== nuoK (NADH-quinone oxidoreductase subunit K), Pseudomonas putida [Q88FG8] ==

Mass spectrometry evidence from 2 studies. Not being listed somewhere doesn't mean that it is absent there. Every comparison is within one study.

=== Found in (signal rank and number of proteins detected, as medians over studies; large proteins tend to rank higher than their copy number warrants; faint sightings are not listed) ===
cultured cells [no. 1200 of 2600 (1 study)]

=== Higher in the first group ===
Pseudomonas putida KT2440 wild-type strain cultures | acetate vs glucose as carbon source | 3.2-fold (n=3)
rhamnolipid-producing Pseudomonas putida JAG1 (KT2440 derivative) cells grown in M9 mineral medium | acetate vs glucose as sole carbon source | 1.6-fold (n=5)